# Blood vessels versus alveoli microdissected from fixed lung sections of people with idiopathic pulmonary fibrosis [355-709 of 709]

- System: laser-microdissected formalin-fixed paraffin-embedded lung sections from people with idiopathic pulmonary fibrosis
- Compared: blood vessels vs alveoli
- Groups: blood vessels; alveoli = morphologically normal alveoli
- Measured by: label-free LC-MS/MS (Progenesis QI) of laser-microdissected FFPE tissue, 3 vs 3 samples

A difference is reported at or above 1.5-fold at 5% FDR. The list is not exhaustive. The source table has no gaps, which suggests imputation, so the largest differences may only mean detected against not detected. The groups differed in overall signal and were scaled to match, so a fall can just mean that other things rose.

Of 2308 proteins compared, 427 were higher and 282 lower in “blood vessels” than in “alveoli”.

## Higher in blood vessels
Id	Protein name	Fold	Same direction in
MYL6	Myosin light polypeptide 6	5.1-fold	3/3
HSDL2	Hydroxysteroid dehydrogenase-like protein 2	5-fold	3/3
TRIOBP	TRIO and F-actin-binding protein	5-fold	3/3
CSRP1	Cysteine and glycine-rich protein 1	5-fold	3/3
B7Z481	cDNA FLJ54018, highly similar to PDZ and LIM domain protein 5	4.9-fold	3/3
MYL1	Myosin light chain 1/3, skeletal muscle isoform	4.9-fold	3/3
TMEM245	Transmembrane protein 245	4.9-fold	3/3
ALDH1B1	Aldehyde dehydrogenase X, mitochondrial	4.9-fold	3/3
PITPNA	Phosphatidylinositol transfer protein alpha isoform	4.9-fold	3/3
PSMD12	Proteasome (Prosome, macropain) 26S subunit, non-ATPase, 12, isoform CRA_a	4.8-fold	3/3
LPP	Lipoma-preferred partner	4.8-fold	3/3
ENTPD1	Ectonucleoside triphosphate diphosphohydrolase 1	4.8-fold	3/3
CRIP2	Cysteine-rich protein 2	4.8-fold	3/3
CACNA2D1	Voltage-dependent calcium channel subunit alpha-2/delta-1	4.8-fold	3/3
FBLN5	Fibulin 5, isoform CRA_b	4.7-fold	3/3
AKAP12	A-kinase anchor protein 12	4.7-fold	3/3
TGM2	Protein-glutamine gamma-glutamyltransferase 2	4.6-fold	3/3
B7Z1E1	Citrate synthase	4.6-fold	3/3
CYP2S1	Cytochrome P450 2S1	4.5-fold	3/3
PYGB	Glycogen phosphorylase, brain form	4.5-fold	3/3
FHL1	Four and a half LIM domains protein 1	4.5-fold	3/3
ITGAV	Integrin alpha-V	4.4-fold	3/3
B2R941	cDNA, FLJ94198, highly similar to Homo sapiens carboxypeptidase A3 (mast cell) (CPA3), mRNA	4.4-fold	3/3
MYL6B	Myosin light chain 6B	4.4-fold	3/3
B3KUD3	cDNA FLJ39583 fis, clone SKMUS2004897, highly similar to ACTIN, ALPHA SKELETAL MUSCLE	4.4-fold	3/3
PSMB5	Proteasome subunit beta type-5	4.4-fold	3/3
PDLIM5	PDZ and LIM domain protein 5	4.4-fold	3/3
RBM27	RNA-binding protein 27	4.4-fold	3/3
CLTA	Clathrin light chain A	4.4-fold	3/3
LUM	Lumican	4.4-fold	3/3
ACTA1	Actin, alpha skeletal muscle	4.4-fold	3/3
FRMPD1	FERM and PDZ domain-containing protein 1	4.4-fold	3/3
GLG1	Golgi apparatus protein 1	4.3-fold	3/3
B2R9L0	cDNA, FLJ94443, highly similar to Homo sapiens NADH dehydrogenase (ubiquinone) 1 beta subcomplex, 5, 16kDa (NDUFB5), mRNA	4.3-fold	3/3
PPT1	Palmitoyl-protein thioesterase 1	4.3-fold	3/3
ABI3BP	Target of Nesh-SH3	4.2-fold	3/3
CALD1	Caldesmon	4.2-fold	3/3
AOC3	Amine oxidase [copper-containing] 3	4.2-fold	3/3
COL12A1	Collagen alpha-1(XII) chain	4.2-fold	3/3
B4E2M1	cDNA FLJ58478, highly similar to Glypican-6	4.1-fold	3/3
MYL4	Myosin light chain 4	4.1-fold	3/3
Q13139	mRNA clone with similarity to L-glycerol-3-phosphate:NAD oxidoreductase and albumin gene sequences	4.1-fold	3/3
TGFBI	Transforming growth factor-beta-induced protein ig-h3	4.1-fold	3/3
S6BGF5	IgG H chain	4.1-fold	3/3
GSDMA	Gasdermin-A	4.1-fold	3/3
QSOX1	Sulfhydryl oxidase 1	4-fold	3/3
CRIP1	Cysteine-rich protein 1	4-fold	3/3
ATP6V1H	ATPase, H+ transporting, lysosomal 50/57kDa, V1 subunit H, isoform CRA_a	4-fold	3/3
CHERP	Calcium homeostasis endoplasmic reticulum protein	4-fold	3/3
PYGM	Glycogen phosphorylase, muscle form	4-fold	3/3
B2RBN3	cDNA, FLJ95601, highly similar to Homo sapiens WD repeat domain 13 (WDR13), mRNA	3.9-fold	3/3
APOE	Apolipoprotein E isoform 1	3.9-fold	3/3
ACTN1	Actinin, alpha 1, isoform CRA_a	3.9-fold	3/3
ARRB1	Beta-arrestin-1	3.9-fold	3/3
KTN1	Kinectin 1 (Kinesin receptor), isoform CRA_a	3.9-fold	3/3
ITPR3	Inositol 1,4,5-trisphosphate-gated calcium channel ITPR3	3.8-fold	3/3
A0A024QYS2	Transmembrane 9 superfamily member	3.8-fold	3/3
VCL	Vinculin, isoform CRA_c	3.8-fold	3/3
NID1	Nidogen-1	3.8-fold	3/3
RTCB	RNA-splicing ligase RtcB homolog	3.8-fold	3/3
CHMP4B	Charged multivesicular body protein 4b	3.8-fold	3/3
MATN2	Matrilin 2, isoform CRA_b	3.7-fold	3/3
PALLD	Palladin	3.7-fold	3/3
DYNC1LI2	Dynein, cytoplasmic 1, light intermediate chain 2, isoform CRA_a	3.7-fold	3/3
B7Z2N5	cDNA FLJ51840, highly similar to Alpha-actinin-2	3.6-fold	3/3
CXCL12	Stromal cell-derived factor 1	3.6-fold	3/3
TNPO1	Transportin 1, isoform CRA_a	3.6-fold	3/3
B2RAU5	Sorting nexin	3.6-fold	3/3
SNRPD1	Small nuclear ribonucleoprotein Sm D1	3.6-fold	3/3
A0A140VJW2	Stathmin	3.5-fold	3/3
A0N7J6	REV25-2	3.5-fold	3/3
B2R858	cDNA, FLJ93750, Homo sapiens DEAD (Asp-Glu-Ala-Asp) box polypeptide 6 (DDX6), mRNA	3.5-fold	3/3
PRCP	Prolylcarboxypeptidase (Angiotensinase C), isoform CRA_a	3.5-fold	3/3
PRKG1	cGMP-dependent protein kinase 1	3.5-fold	3/3
APOL2	Apolipoprotein L, 2, isoform CRA_a	3.5-fold	3/3
DNM1	Dynamin-1	3.5-fold	3/3
KDM1A	Lysine-specific histone demethylase 1A	3.4-fold	3/3
DDX1	ATP-dependent RNA helicase DDX1	3.4-fold	3/3
FAU	40S ribosomal protein S30	3.4-fold	3/3
SSRP1	FACT complex subunit SSRP1	3.4-fold	3/3
DDX39B	Spliceosome RNA helicase DDX39B	3.4-fold	3/3
MYL12A	Myosin regulatory light chain 12A	3.3-fold	3/3
DNM3	Dynamin-3	3.3-fold	3/3
AK1	Adenylate kinase isoenzyme 1	3.3-fold	3/3
Q9HD57	Uncharacterized gastric protein YA42P	3.3-fold	3/3
WDR91	WD repeat-containing protein 91	3.3-fold	3/3
FLNB	Filamin-B	3.2-fold	3/3
CBX3	Chromobox protein homolog 3	3.2-fold	3/3
PON2	Paraoxonase 2, isoform CRA_a	3.2-fold	3/3
SH3GLB1	Endophilin-B1	3.2-fold	3/3
ACTN2	Alpha-actinin-2	3.2-fold	3/3
EGFR	Epidermal growth factor receptor	3.2-fold	3/3
CUTA	Protein CutA	3.1-fold	3/3
ATP2A3	Sarcoplasmic/endoplasmic reticulum calcium ATPase 3	3.1-fold	3/3
B3KTR3	Chloride intracellular channel protein	3.1-fold	3/3
EMC8	ER membrane protein complex subunit 8	3.1-fold	3/3
PRKAR2B	cAMP-dependent protein kinase type II-beta regulatory subunit	3.1-fold	3/3
UBE1L2	Ubiquitin-activating enzyme E1-like 2, isoform CRA_a	3.1-fold	3/3
CKB	Creatine kinase B-type	3.1-fold	3/3
RRAS	Related RAS viral (R-ras) oncogene homolog, isoform CRA_a	3.1-fold	3/3
DPT	Dermatopontin	3.1-fold	3/3
TGFB1I1	Transforming growth factor beta 1 induced transcript 1, isoform CRA_a	3.1-fold	3/3
CMA1	Chymase	3-fold	3/3
COL11A2	Collagen alpha-2(XI) chain	3-fold	3/3
A8K8Z1	cDNA FLJ77189, highly similar to Homo sapiens utrophin (homologous to dystrophin) (UTRN), mRNA	3-fold	3/3
U2SURP	U2 snRNP-associated SURP motif-containing protein	3-fold	3/3
SNRP70	Small nuclear ribonucleoprotein 70kDa polypeptide (RNP antigen), isoform CRA_b	3-fold	3/3
ITGA1	Integrin alpha-1	3-fold	3/3
CEP170	Centrosomal protein of 170 kDa	3-fold	3/3
LGALS1	Galectin-1	2.9-fold	3/3
SF3B2	Splicing factor 3B subunit 2	2.9-fold	3/3
LRRC59	Leucine-rich repeat-containing protein 59	2.9-fold	3/3
B3KTP9	cDNA FLJ38578 fis, clone HCHON2007674, highly similar to NUCLEOLIN	2.9-fold	3/3
CCT5	T-complex protein 1 subunit epsilon	2.9-fold	3/3
DNM1L	Dynamin-1-like protein	2.9-fold	3/3
ENPEP	Glutamyl aminopeptidase	2.9-fold	3/3
NEBL	Nebulette	2.9-fold	3/3
RPS14	40S ribosomal protein S14	2.9-fold	3/3
CFHR1	Complement factor H-related protein 1	2.9-fold	3/3
CAVIN3	Caveolae-associated protein 3	2.9-fold	3/3
ANKRD31	Ankyrin repeat domain-containing protein 31	2.9-fold	3/3
HSPB7	Heat shock 27kDa protein family, member 7 (Cardiovascular), isoform CRA_c	2.9-fold	3/3
VPS16	Vacuolar protein sorting-associated protein 16 homolog	2.9-fold	3/3
POTEKP	Putative beta-actin-like protein 3	2.9-fold	3/3
ITGB1	Integrin beta-1	2.8-fold	3/3
ATP2A1	Sarcoplasmic/endoplasmic reticulum calcium ATPase 1	2.8-fold	3/3
AGPS	Alkylglycerone-phosphate synthase	2.8-fold	3/3
POTEE	POTE ankyrin domain family member E	2.8-fold	3/3
PPP2R1B	Serine/threonine-protein phosphatase 2A 65 kDa regulatory subunit A beta isoform	2.8-fold	3/3
PLEKHO2	Pleckstrin homology domain-containing family O member 2	2.8-fold	3/3
SH3BGRL	SH3 domain-binding glutamic acid-rich-like protein	2.8-fold	3/3
ALDH6A1	Aldehyde dehydrogenase 6 family, member A1, isoform CRA_b	2.8-fold	3/3
RYR3	Ryanodine receptor 3	2.8-fold	3/3
PROCR	Endothelial protein C receptor	2.8-fold	3/3
SPTB	Spectrin beta chain, erythrocytic	2.8-fold	3/3
ACTN3	Alpha-actinin-3	2.8-fold	3/3
B4E2A6	cDNA FLJ55508, highly similar to Sad1/unc-84-like protein 2	2.8-fold	3/3
HSPH1	Heat shock protein 105 kDa	2.8-fold	3/3
FBLIM1	Filamin-binding LIM protein 1	2.7-fold	3/3
GYG1	Glycogenin-1	2.7-fold	3/3
PGM1	Phosphoglucomutase-1	2.7-fold	3/3
TNS3	Tensin-3	2.7-fold	3/3
TNS2	Tensin-2	2.7-fold	3/3
NPEPPS	Puromycin-sensitive aminopeptidase	2.7-fold	3/3
DSG2	Desmoglein-2	2.7-fold	3/3
KNTC1	Kinetochore-associated protein 1	2.7-fold	3/3
HEL-S-273	Epididymis secretory protein Li 273	2.7-fold	3/3
ACSL6	Long-chain-fatty-acid--CoA ligase 6	2.7-fold	3/3
V9H1C1	Gelsolin exon 4	2.6-fold	3/3
B7Z507	cDNA FLJ51036, highly similar to Matrix metalloproteinase-9 (EC3.4.24.35)	2.6-fold	3/3
B7Z747	cDNA FLJ51120, highly similar to Matrix metalloproteinase-9 (EC 3.4.24.35)	2.6-fold	3/3
MACF1	Microtubule-actin cross-linking factor 1, isoforms 1/2/3/5	2.6-fold	3/3
COL15A1	Collagen alpha-1(XV) chain	2.6-fold	3/3
A0A140VJR2	Testicular tissue protein Li 138	2.6-fold	3/3
B4E2B5	MICOS complex subunit MIC60	2.6-fold	3/3
ACTBL2	Beta-actin-like protein 2	2.6-fold	3/3
ARHGAP1	Rho GTPase-activating protein 1	2.6-fold	3/3
LIMS1	LIM and senescent cell antigen-like-containing domain protein 1	2.6-fold	3/3
TNS1	Tensin-1	2.6-fold	3/3
APOA4	Apolipoprotein A-IV	2.6-fold	3/3
BLOC1S6	Biogenesis of lysosome-related organelles complex 1 subunit 6	2.6-fold	3/3
PNN	Pinin	2.6-fold	3/3
TPM2	Tropomyosin beta chain	2.6-fold	3/3
RASAL1	RasGAP-activating-like protein 1	2.6-fold	3/3
PI4K2A	Phosphatidylinositol 4-kinase type 2-alpha	2.5-fold	3/3
EPB41L1	Band 4.1-like protein 1	2.5-fold	3/3
EDF1	Endothelial differentiation-related factor 1	2.5-fold	3/3
RRAS2	Ras-related protein R-Ras2	2.5-fold	3/3
POLD1	DNA polymerase delta catalytic subunit	2.5-fold	3/3
SOD1	Superoxide dismutase [Cu-Zn]	2.5-fold	3/3
C5	Complement C5	2.5-fold	3/3
PRPH	Peripherin	2.5-fold	3/3
CROCC	Rootletin	2.4-fold	3/3
MYLK	Myosin light chain kinase, smooth muscle	2.4-fold	3/3
A0A140VKE9	Testis tissue sperm-binding protein Li 66n	2.4-fold	3/3
PHGDH	D-3-phosphoglycerate dehydrogenase	2.4-fold	3/3
ACSS2	Acetyl-coenzyme A synthetase, cytoplasmic	2.4-fold	3/3
SHROOM3	Protein Shroom3	2.4-fold	3/3
A8K3C1	cDNA FLJ78510	2.4-fold	3/3
B7Z992	cDNA FLJ53698, highly similar to Gelsolin	2.4-fold	3/3
SZRD1	SUZ RNA-binding domain-containing	2.4-fold	3/3
NID2	Nidogen-2	2.4-fold	3/3
Q53ET4	Serine hydroxymethyltransferase	2.4-fold	3/3
CCT6B	T-complex protein 1 subunit zeta-2	2.4-fold	3/3
SEPTIN14	Septin-14	2.4-fold	3/3
CA4	Carbonic anhydrase 4	2.4-fold	3/3
A0A140VJM0	Testicular tissue protein Li 96	2.4-fold	3/3
ANKRD18A	Ankyrin repeat domain-containing protein 18A	2.4-fold	3/3
TNXB	Tenascin-X	2.3-fold	3/3
ITGB5	Integrin beta-5	2.3-fold	3/3
EPRS1	Bifunctional glutamate/proline--tRNA ligase	2.3-fold	3/3
ACTN4	Alpha-actinin-4	2.3-fold	3/3
GAPDHS	Glyceraldehyde-3-phosphate dehydrogenase, testis-specific	2.3-fold	3/3
hCG_1640809	HCG1640809, isoform CRA_b	2.3-fold	3/3
GTF2I	General transcription factor II-I	2.3-fold	3/3
AFG3L2	AFG3 ATPase family gene 3-like 2 (Yeast), isoform CRA_a	2.3-fold	3/3
DPP3	Dipeptidyl peptidase 3	2.3-fold	3/3
TNC	Tenascin C (Hexabrachion), isoform CRA_a	2.2-fold	3/3
LOC392159	Similar to polycystic kidney disease 1-like 3	2.2-fold	3/3
SEPT10	Septin 10, isoform CRA_c	2.2-fold	3/3
hCG_1998851	HCG1998851, isoform CRA_c	2.2-fold	3/3
GAPD	Glyceraldehyde-3-phosphate dehydrogenase	2.2-fold	3/3
PMPCA	Mitochondrial-processing peptidase subunit alpha	2.2-fold	3/3
LANCL1	LANCL1 protein	2.2-fold	3/3
RAD23A	RAD23 homolog A (S. cerevisiae), isoform CRA_a	2.2-fold	3/3
ND5	NADH-ubiquinone oxidoreductase chain 5	2.2-fold	3/3
B4DNU9	cDNA FLJ55731, highly similar to Polymerase I and transcript release factor	2.2-fold	3/3
MICALL1	MICAL-like protein 1	2.2-fold	3/3
SCARB2	Scavenger receptor class B, member 2, isoform CRA_a	2.2-fold	3/3
B4DVD2	cDNA FLJ60170, highly similar to Guanine nucleotide-binding protein subunit beta 2-like 1	2.2-fold	3/3
CORO7-PAM16	Coronin	2.2-fold	3/3
TTR	Transthyretin	2.2-fold	3/3
B4DPP0	cDNA FLJ51032, highly similar to CD9 antigen	2.1-fold	3/3
NPM1	Nucleophosmin isoform 2	2.1-fold	3/3
TPM4	Tropomyosin alpha-4 chain	2.1-fold	3/3
BTF3	Transcription factor BTF3	2.1-fold	3/3
DPP4	Dipeptidyl peptidase 4	2.1-fold	3/3
A0A140VJF3	Testicular tissue protein Li 27	2.1-fold	3/3
CSPG4	Chondroitin sulfate proteoglycan 4	2.1-fold	3/3
RPL19	Ribosomal protein L19	2.1-fold	3/3
Q5J908	HCCR-binding protein 2	2.1-fold	3/3
DKFZp686M24218	Uncharacterized protein DKFZp686M24218	2-fold	3/3
GAPDH	Glyceraldehyde-3-phosphate dehydrogenase	2-fold	3/3
CFAP46	Cilia- and flagella-associated protein 46	2-fold	3/3
B4DWC4	Chloride intracellular channel protein	2-fold	3/3
PSMC2	26S proteasome regulatory subunit 7	2-fold	3/3
DAZAP1/MEF2D	DAZAP1/MEF2D fusion protein	2-fold	3/3
TRIP10	Cdc42-interacting protein 4	2-fold	3/3
TLN1	Talin-1	2-fold	3/3
Q13789	Apolipoprotein B	2-fold	3/3
RBPMS	RNA-binding protein with multiple-splicing	2-fold	3/3
ATP2B3	Plasma membrane calcium-transporting ATPase 3	1.9-fold	3/3
PEA15	Phosphoprotein enriched in astrocytes 15, isoform CRA_a	1.9-fold	3/3
ATP5PF	ATP synthase peripheral stalk subunit F6, mitochondrial	1.9-fold	3/3
H1-0	Histone H1.0	1.9-fold	3/3
ARL6IP5	PRA1 family protein	1.9-fold	3/3
SEC31L1	SEC31-like 1 (S. cerevisiae), isoform CRA_d	1.9-fold	3/3
SLMAP	Sarcolemmal membrane-associated protein	1.9-fold	3/3
TNKS1BP1	Tankyrase 1 binding protein 1, 182kDa, isoform CRA_a	1.9-fold	3/3
TAGLN3	Transgelin-3	1.9-fold	3/3
ARMC5	Armadillo repeat-containing protein 5	1.9-fold	3/3
EPB41L2	Band 4.1-like protein 2	1.9-fold	3/3
TMEM43	Transmembrane protein 43 isoform 1	1.8-fold	3/3
NPTN	Neuroplastin	1.8-fold	3/3
CPNE3	Copine III, isoform CRA_a	1.8-fold	3/3
CAMK2D	CAMK2D protein	1.7-fold	3/3
DYSF	Dysferlin	1.7-fold	3/3
ACE	Angiotensin-converting enzyme	1.7-fold	3/3
CYB5R1	NADH-cytochrome b5 reductase 1	1.7-fold	3/3
NEK7	NIMA (Never in mitosis gene a)-related kinase 7, isoform CRA_a	1.7-fold	3/3

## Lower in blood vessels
Gene	Protein name	Fold	Same direction in
HIP1	Huntingtin-interacting protein 1	2.3-fold	3/3
DECR1	2,4-dienoyl CoA reductase 1, mitochondrial, isoform CRA_b	2.3-fold	3/3
LMAN2	Vesicular integral-membrane protein VIP36	2.3-fold	3/3
VAPA	Vesicle-associated membrane protein-associated protein A	2.3-fold	3/3
SSR1	Translocon-associated protein subunit alpha	2.3-fold	3/3
SLC25A5	ADP/ATP translocase 2	2.3-fold	3/3
MZB1	Marginal zone B- and B1-cell-specific protein	2.2-fold	3/3
LYPLA1	Acyl-protein thioesterase 1	2.2-fold	3/3
RPLP2	Ribosomal protein, large, P2, isoform CRA_a	2.2-fold	3/3
HNRNPF	Heterogeneous nuclear ribonucleoprotein F	2.2-fold	3/3
PAFAH1B1	Platelet-activating factor acetylhydrolase IB subunit beta	2.2-fold	3/3
SET	SET translocation (Myeloid leukemia-associated), isoform CRA_b	2.2-fold	3/3
NUDT21	Nudix (Nucleoside diphosphate linked moiety X)-type motif 21, isoform CRA_a	2.2-fold	3/3
HLA-DRA	HLA class II histocompatibility antigen, DR alpha chain	2.2-fold	3/3
SSR4	Translocon-associated protein subunit delta	2.2-fold	3/3
COX5B	Cytochrome c oxidase subunit 5B, mitochondrial	2.2-fold	3/3
HRB	HIV-1 Rev binding protein, isoform CRA_a	2.2-fold	3/3
PPA1	Inorganic pyrophosphatase	2.2-fold	3/3
CYFIP1	Cytoplasmic FMR1-interacting protein 1	2.2-fold	3/3
Q32XH3	Ribosomal protein L18a-like protein	2.2-fold	3/3
SPCS3	Signal peptidase complex subunit 3 homolog (S. cerevisiae), isoform CRA_a	2.2-fold	3/3
ALDH5A1	Succinate-semialdehyde dehydrogenase, mitochondrial	2.2-fold	3/3
CTNNB1	Catenin beta-1	2.2-fold	3/3
GAA	Glucosidase, alpha acid (Pompe disease, glycogen storage disease type II), isoform CRA_a	2.1-fold	3/3
ELAVL2	ELAV-like protein 2	2.1-fold	3/3
SLC4A1	Anion exchange protein	2.1-fold	3/3
A0A140VJZ1	Ubiquitinyl hydrolase 1	2.1-fold	3/3
B4DE59	cDNA FLJ60424, highly similar to Junction plakoglobin	2.1-fold	3/3
SLC25A1	Tricarboxylate transport protein, mitochondrial	2.1-fold	3/3
QARS1	Glutamine--tRNA ligase	2.1-fold	3/3
HEL-S-129m	Epididymis secretory sperm binding protein Li 129m	2.1-fold	3/3
PTBP2	Polypyrimidine tract-binding protein 2	2.1-fold	3/3
Q8N1K8	cDNA FLJ40556 fis, clone THYMU2002583, highly similar to DYNAMIN 2	2.1-fold	3/3
GOT2	Aspartate aminotransferase	2.1-fold	3/3
ALYREF	THO complex subunit 4	2.1-fold	3/3
KRT8	Keratin, type II cytoskeletal 8	2.1-fold	3/3
PRMT1	Protein arginine N-methyltransferase 1	2.1-fold	3/3
METTL7A	Methyltransferase-like protein 7A	2.1-fold	3/3
EEF1D	EEF1D protein	2.1-fold	3/3
ILF2	Interleukin enhancer-binding factor 2	2.1-fold	3/3
TMED9	Transmembrane emp24 protein transport domain containing 9, isoform CRA_a	2.1-fold	3/3
B2RDD7	Protein arginine N-methyltransferase 5	2.1-fold	3/3
KRT18	Keratin, type I cytoskeletal 18	2-fold	3/3
MCCC1	Methylcrotonoyl-CoA carboxylase 1 isoform 1	2-fold	3/3
DHX9	ATP-dependent RNA helicase A	2-fold	3/3
RAB23	RAB23, member RAS oncogene family, isoform CRA_a	2-fold	3/3
THUMPD1	THUMP domain containing 1, isoform CRA_a	2-fold	3/3
ARCN1	Coatomer subunit delta	2-fold	3/3
STX12	Syntaxin-12	2-fold	3/3
SQOR	Sulfide:quinone oxidoreductase, mitochondrial	2-fold	3/3
ERP44	Endoplasmic reticulum resident protein 44	2-fold	3/3
TUFM	Elongation factor Tu, mitochondrial	2-fold	3/3
HNRNPL	Heterogeneous nuclear ribonucleoprotein L	2-fold	3/3
A0A1L1UHR1	Sperm binding protein 1a	2-fold	3/3
SLC25A6	ADP/ATP translocase 3	2-fold	3/3
B2RAR6	Elongation factor 1-delta	2-fold	3/3
B4E1D4	cDNA FLJ54399, highly similar to Golgin subfamily A member 5	2-fold	3/3
TPP1	Tripeptidyl-peptidase 1	2-fold	3/3
NANS	N-acetylneuraminate-9-phosphate synthase	2-fold	3/3
PHB2	Prohibitin-2	1.9-fold	3/3
PAXX	Protein PAXX	1.9-fold	3/3
CTSB	Cathepsin B, isoform CRA_a	1.9-fold	3/3
SAMHD1	Deoxynucleoside triphosphate triphosphohydrolase SAMHD1	1.9-fold	3/3
DDX5	Probable ATP-dependent RNA helicase DDX5	1.9-fold	3/3
IFIT1	Antiviral innate immune response effector IFIT1	1.9-fold	3/3
KHSRP	Far upstream element-binding protein 2	1.9-fold	3/3
CTSG	Cathepsin G	1.9-fold	3/3
B2RE46	cDNA, FLJ96923, highly similar to Homo sapiens ribophorin II (RPN2), mRNA	1.9-fold	3/3
DHRS7	Dehydrogenase/reductase SDR family member 7	1.9-fold	3/3
HNRNPA1	Heterogeneous nuclear ribonucleoprotein A1	1.9-fold	3/3
COPA	Coatomer subunit alpha	1.9-fold	3/3
AP1B1	AP-1 complex subunit beta-1	1.9-fold	3/3
THBS2	Thrombospondin-2	1.9-fold	3/3
CTSC	Dipeptidyl peptidase 1	1.9-fold	3/3
A0A024QYR3	Transmembrane 9 superfamily member	1.9-fold	3/3
RBM28	RNA-binding protein 28	1.9-fold	3/3
RPS8	40S ribosomal protein S8	1.8-fold	3/3
ILF3	Interleukin enhancer binding factor 3, 90kDa, isoform CRA_d	1.8-fold	3/3
ALDH3A2	Aldehyde dehydrogenase family 3 member A2	1.8-fold	3/3
HNRNPH2	Heterogeneous nuclear ribonucleoprotein H2	1.8-fold	3/3
MAOA	Amine oxidase [flavin-containing] A	1.8-fold	3/3
LAP3	Cytosol aminopeptidase	1.8-fold	3/3
DDX17	Probable ATP-dependent RNA helicase DDX17	1.8-fold	3/3
RPL35	Ribosomal protein L35, isoform CRA_a	1.8-fold	3/3
ELAVL1	ELAV-like protein 1	1.8-fold	3/3
SNX4	Sorting nexin-4	1.8-fold	3/3
EIF3F	Eukaryotic translation initiation factor 3 subunit F	1.8-fold	3/3
MYO6	Unconventional myosin-VI	1.8-fold	3/3
ERP70	Protein disulfide-isomerase A4	1.8-fold	3/3
RPS25	Small ribosomal subunit protein eS25	1.8-fold	3/3
SND1	Staphylococcal nuclease domain containing 1, isoform CRA_b	1.8-fold	3/3
RBMXL3	RNA-binding motif protein, X-linked-like-3	1.8-fold	3/3
DDOST	Dolichyl-diphosphooligosaccharide--protein glycosyltransferase 48 kDa subunit	1.8-fold	3/3
CTSS	Cathepsin S	1.8-fold	3/3
MYO1D	Unconventional myosin-Id	1.8-fold	3/3
CNDP2	Cytosolic non-specific dipeptidase	1.8-fold	3/3
HSPD1	Heat shock 60kDa protein 1 (Chaperonin), isoform CRA_a	1.8-fold	3/3
PHB	Prohibitin	1.7-fold	3/3
HSPA9	Stress-70 protein, mitochondrial	1.7-fold	3/3
RPS7	Small ribosomal subunit protein eS7	1.7-fold	3/3
RPL24	60S ribosomal protein L24	1.7-fold	3/3
ECH1	Delta(3,5)-Delta(2,4)-dienoyl-CoA isomerase, mitochondrial	1.7-fold	3/3
GMFG	Glia maturation factor gamma	1.7-fold	3/3
CS	Citrate synthase	1.7-fold	3/3
RPS20	Small ribosomal subunit protein uS10	1.7-fold	3/3